== Homo sapiens ZG16B (Pancreatic adenocarcinoma up-regulated factor) [Q96DA0] ==

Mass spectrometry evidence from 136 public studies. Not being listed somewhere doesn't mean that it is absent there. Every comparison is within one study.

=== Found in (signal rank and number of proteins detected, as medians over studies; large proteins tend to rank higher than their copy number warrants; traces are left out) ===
• saliva (microbial community with Homo sapiens); rank 12 of 1100 (1 study)
• tear fluid; rank 28 of 2100 (8 studies, middle half 23 to 52)
• saliva; rank 26 of 520 (17 studies, middle half 18 to 50)
• upper respiratory tract swabs (Homo sapiens with Severe acute respiratory syndrome coronavirus 2); rank 40 of 1200 (1 study)
• tear fluid and conjunctival cells; rank 48 of 1100 (1 study)
• ocular surface; rank 81 of 1600 (1 study)
• buccal epithelial cells; rank 54 of 440 (1 study)
• sputum; rank 83 of 960 (5 studies, 16 to 150)
• nasal secretions; rank 120 of 1400 (1 study)
• seminal plasma; rank 94 of 780 (1 study)
• feces; rank 88 of 610 (1 study)
• olfactory mucosa; rank 220 of 3300 (1 study)
• nasopharyngeal swab (Homo sapiens with Severe acute respiratory syndrome coronavirus 2); rank 38 of 100 (1 study)
• salivary gland stones; rank 55 of 190 (2 studies, 14 to 96)
• dental calculus (microbial community with Homo sapiens); rank 40 of 93 (3 studies, 28 to 51)
• municipal wastewater influent (microbial community with Homo sapiens); rank 430 of 9000 (1 study)
• arterial media; rank 150 of 670 (1 study)
• gingival crevicular fluid (Homo sapiens with microbial community); rank 300 of 2500 (1 study)
• urine; rank 190 of 910 (12 studies, middle half 120 to 240)
• inner limiting membrane; rank 160 of 670 (1 study)
• bronchoalveolar lavage fluid; rank 280 of 1800 (5 studies, 240 to 480)
• nasal mucosa; rank 330 of 2400 (2 studies, 160 to 500)
• epiretinal membrane; rank 240 of 1200 (1 study)
• breast milk; rank 170 of 460 (1 study)
• semen; rank 250 of 720 (1 study)
• gastric tumor stroma; rank 380 of 1500 (1 study)
• dental plaque (microbial community with Homo sapiens); rank 520 of 2500 (1 study)
• gingival crevicular fluid; rank 350 of 880 (1 study)
• tubulointerstitium; rank 460 of 1300 (1 study)
• gastric tumor tissue; rank 590 of 1500 (1 study)
• sweat; rank 470 of 920 (2 studies, 390 to 540)
• skeletal muscle fibers; rank 850 of 2700 (2 studies, 680 to 1000)
• uterine fluid; rank 900 of 2400 (1 study)
• amniotic fluid cells; rank 880 of 2200 (2 studies, 530 to 1200)
• sperm; rank 1300 of 4500 (6 studies, 160 to 2300)
• alveoli; rank 750 of 1400 (1 study)
• soleus muscle; rank 1500 of 4700 (2 studies, 790 to 2200)
• epithelium overlying fibroblastic foci; rank 1200 of 2500 (1 study)
• stratum corneum; rank 1500 of 3500 (1 study)
• head and neck squamous cell carcinoma tumor; rank 2500 of 9200 (1 study)
• blood platelets; rank 1100 of 1900 (1 study)
• iPSC-derived astrocytes (Homo sapiens with JC polyomavirus); rank 2200 of 7600 (1 study)
• amnion; rank 1300 of 2100 (1 study)
• CHP-212 cells; rank 1300 of 1900 (1 study)
• prostate cancer cells; rank 1400 of 2000 (1 study)
• prostate; rank 1600 of 2500 (1 study)
• fibroblastic foci; rank 1600 of 2700 (1 study)
• adrenal gland; rank 2500 of 6300 (1 study)
• pancreatic stroma; rank 2300 of 5300 (1 study)
• small airway; rank 1700 of 2600 (1 study)
• breast tumor; rank 2600 of 5400 (2 studies, 1100 to 4200)
• transplanted colon organoids; rank 2500 of 4700 (1 study)
• breast; rank 3200 of 7300 (1 study)
• honeycomb cyst airway; rank 2300 of 3500 (1 study)
• pancreatic duct-like organoids; rank 2500 of 4200 (1 study)
• pancreas; rank 3200 of 6400 (1 study)
• exocrine pancreas parenchyma; rank 3400 of 5900 (1 study)
• midbrain organoids; rank 3600 of 6300 (1 study)
• LS1034 cells; rank 4600 of 7900 (1 study)
• colon organoids; rank 4800 of 7400 (1 study)
• TT cells; rank 5300 of 8100 (1 study)
• induced pluripotent stem cells; rank 5100 of 7300 (1 study)

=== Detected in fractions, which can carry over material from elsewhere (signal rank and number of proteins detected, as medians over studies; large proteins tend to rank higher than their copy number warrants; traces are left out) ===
• salivary pellicle, 3-min pellicle; rank 3 of 350 (1 study)
• salivary pellicle, pellicle; rank 10 of 450 (1 study)
• saliva, extracellular vesicles; rank 30 of 900 (2 studies, 27 to 32)
• spinal microtissues, culture medium; rank 140 of 830 (1 study)
• urine, extracellular vesicles; rank 200 of 1700 (5 studies, 91 to 580)
• bronchial epithelial cells, mucus; rank 350 of 4000 (1 study)
• nasal epithelial cells, mucus; rank 500 of 4000 (1 study)
• LS1034 cells, culture medium; rank 620 of 5700 (1 study)
• blood plasma, depleted of abundant proteins; rank 480 of 2600 (2 studies, 290 to 670)
• colorectal cancer organoids, culture medium; rank 660 of 3700 (1 study)
• bronchoalveolar lavage fluid, depleted of abundant proteins; rank 450 of 1700 (1 study)
• amniotic fluid, extracellular vesicles; rank 790 of 3400 (2 studies, 230 to 1400)
• LNCaP cells, extracellular vesicles; rank 850 of 3800 (1 study)

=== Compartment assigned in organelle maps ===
• nucleus (UniProt gives secreted and cytoplasm); NCI-H727 cells

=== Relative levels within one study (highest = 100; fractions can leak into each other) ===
• NCI-H1437 cells culture medium 100
• fractions of MDA-MB-231 cells: large extracellular vesicles 100, motile vesicles 7, blebbisomes 6

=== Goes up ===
• albumin-depleted amniotic fluid from pregnant women; about 26 weeks vs about 20 weeks of gestation: 2.3× (n=7)
• albumin-depleted amniotic fluid from pregnant women; about 31-33 weeks vs about 20 weeks of gestation: 12× (n=7)
• albumin-depleted amniotic fluid from pregnant women; about 31-33 weeks vs about 26 weeks of gestation: 4.5× (n=7)
• extracellular vesicles isolated from human amniotic fluid; term vs second trimester gestation: 630× (n=6)
• secreted proteins in conditioned medium of cultured human cells; STM METTL3 inhibitor vs DMSO: 2.1× (n=4)
• cultured human cells; STM METTL3 inhibitor vs DMSO: 1.4× (n=4)
• human LNCaP cells grown in charcoal-stripped serum medium; 10 nM R1881 vs ethanol vehicle: quantified only in R1881 (n=3)
• human PSN1 pancreatic cancer cells; JNJ-64619178 plus indisulam (96 h) vs DMSO: 2.4× (n=8)
• stimulated whole saliva pooled from healthy adult volunteers; pasteurization (65 C, 30 min) vs non-processed: 18× (n=3)
• saliva of adults with stage III grade C periodontitis; 1 month after non-surgical periodontal treatment vs before treatment: 1.6× (n=10)
• saliva of adults with stage III grade C periodontitis; 6 months after non-surgical periodontal treatment vs before treatment: 1.8× (n=10)
• skin tape strips from adults with moderate-to-severe atopic dermatitis, abrocitinib arm; abrocitinib 4 weeks vs before treatment, lesional skin: 2.5× (n=11)
• tissue-engineered human veins; reconditioning with whole blood vs decellularized: 3× (n=15)

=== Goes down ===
• surgically resected breast tissue from patients with triple-negative breast cancer; triple-negative breast tumor vs matched adjacent non-tumor tissue: 4.7× (n=9)
• patient-derived GNS166 glioma stem cells cultured as adherent neural stem cell cultures; 5 µM FRB56 vs untreated: 3.3× (n=4)
• FFPE salivary gland tissue from patients; salivary duct carcinoma vs non-tumoral tissue: 26× (n=3)
• urine of adult people; CKD stage 5 vs CKD stage 1: 8.1× (n=9)

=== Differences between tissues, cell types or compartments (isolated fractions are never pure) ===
• Homo sapiens extracellular vesicles; adipocyte-fraction EVs vs stromal vascular fraction EVs: 9.2× lower (n=11)
• laser-capture microdissected formalin-fixed lung tissue from humans; fibroblastic foci vs IPF alveoli: 2.6× lower (n=12)
• Homo sapiens; stroma vs tumor epithelium: 2.5× higher (n=15)
• Homo sapiens; PC3 vs 22RV1 cells, both vehicle controls in full medium: 10× lower (n=2)